# Gallus gallus GIPC1 (GIPC PDZ domain containing family member 1) [A0A3Q2U7V2]

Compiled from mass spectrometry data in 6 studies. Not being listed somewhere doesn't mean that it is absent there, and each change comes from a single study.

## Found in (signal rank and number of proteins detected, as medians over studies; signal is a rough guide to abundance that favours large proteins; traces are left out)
chondrogenic micromass culture; rank 1800 of 5900 (1 study)
brain; rank 2200 of 6300 (1 study)
midbrain; rank 2200 of 5800 (1 study)
DT40 cells; rank 2700 of 4100 (1 study)
liver; rank 3200 of 5300 (1 study)
bursa of Fabricius (Gallus gallus with Reticuloendotheliosis virus); rank 3500 of 5600 (1 study)

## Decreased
chondrogenic micromass cultures from chicken embryonic limb bud chondroprogenitor cells | day 15 vs day 1 of chondrogenic culture | 4.7-fold (n=3)
chondrogenic micromass cultures from chicken embryonic limb bud chondroprogenitor cells | day 6 vs day 1 of chondrogenic culture | 5.5-fold (n=3)